**Chlamydomonas reinhardtii CHLRE_09g388467v5 Guanosine nucleotide diphosphate dissociation inhibitor**

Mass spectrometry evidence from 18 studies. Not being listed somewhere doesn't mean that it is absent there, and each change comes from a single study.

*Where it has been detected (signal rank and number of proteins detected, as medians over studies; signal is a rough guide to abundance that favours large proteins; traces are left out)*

* cultured cells  rank 450 of 2700 (16 studies, middle half 330 to 540)

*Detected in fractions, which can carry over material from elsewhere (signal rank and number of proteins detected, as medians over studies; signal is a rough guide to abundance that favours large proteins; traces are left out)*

* cultured cells, cilia  rank 230 of 820 (1 study)
* cilia  rank 280 of 940 (1 study)
* cultured cells, thylakoids  rank 440 of 2200 (1 study)